**Cricetulus griseus I79_012801, Cytochrome c oxidase subunit 6B1**

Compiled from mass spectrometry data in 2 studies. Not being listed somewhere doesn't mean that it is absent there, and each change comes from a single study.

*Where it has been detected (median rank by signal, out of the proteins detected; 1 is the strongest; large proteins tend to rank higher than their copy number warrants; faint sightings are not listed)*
• CHO-K1GS cells	#880 of 4700 (1 study)
• CHO-K1 cells	#2000 of 4400 (1 study)
• V79 cells	#1500 of 2200 (1 study)